**Candida albicans SOD3 (Superoxide dismutase)**

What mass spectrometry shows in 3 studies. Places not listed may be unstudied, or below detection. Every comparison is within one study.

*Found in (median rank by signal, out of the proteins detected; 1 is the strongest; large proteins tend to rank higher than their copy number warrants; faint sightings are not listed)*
  cultured cells: no. 760 of 3800 (2 studies, 380 to 1100)
  bone marrow-derived macrophages (Mus musculus with Candida albicans): no. 1400 of 9300 (1 study)

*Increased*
  Spider medium vs YNB minimal medium, in Candida albicans SC5314 cells: 3.7-fold (n=4)